**yqjC (Protein YqjC) in Escherichia coli**

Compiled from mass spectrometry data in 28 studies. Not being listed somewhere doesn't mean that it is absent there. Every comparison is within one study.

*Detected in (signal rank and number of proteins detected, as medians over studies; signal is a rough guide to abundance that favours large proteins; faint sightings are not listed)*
cultured cells (Escherichia coli with Escherichia virus T7)	no. 560 of 2700 (1 study)
cultured cells	no. 760 of 1900 (24 studies, middle half 610 to 1100)
cultured cells (Escherichia coli with Escherichia phage hildybeyeler)	no. 1100 of 2400 (1 study)
biofilm	no. 1200 of 2400 (1 study)

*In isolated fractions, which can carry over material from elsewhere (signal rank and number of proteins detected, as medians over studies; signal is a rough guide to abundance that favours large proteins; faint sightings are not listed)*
cultured cells, extracellular vesicles	no. 140 of 580 (1 study)

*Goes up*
editing-deficient IleRS vs wild-type IleRS, both with clpB deletion and valine added — Escherichia coli K-12 cells — 1.8x (n=4)
editing-deficient IleRS vs wild-type IleRS, both with clpB deletion and norvaline added — Escherichia coli K-12 cells — 1.7x (n=4)
valine added vs no addition, editing-deficient IleRS with clpB deletion — Escherichia coli K-12 cells — 1.7x (n=4)
norvaline added vs no addition, editing-deficient IleRS with clpB deletion — Escherichia coli K-12 cells — 1.7x (n=4); this study has 2 more such comparisons
exponential phase vs lag phase — Escherichia coli K-12 DH5α cells grown in M9LB medium — 1.4x (n=3)
mnmA deletion vs wild type — Escherichia coli BW25113 cells grown anaerobically in LB with nitrate — 1.6x (n=3)

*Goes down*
hfq deletion vs wild type — Escherichia coli K-12 MG1655 cells grown in Gutnick minimal medium and nitrogen-starved for 24 h — 2.5x (n=3)
5x rnpA49 amplification vs rnpA49 parent, both at 40 C — Escherichia coli K-12 MG1655 cultures — 1.7x (n=2)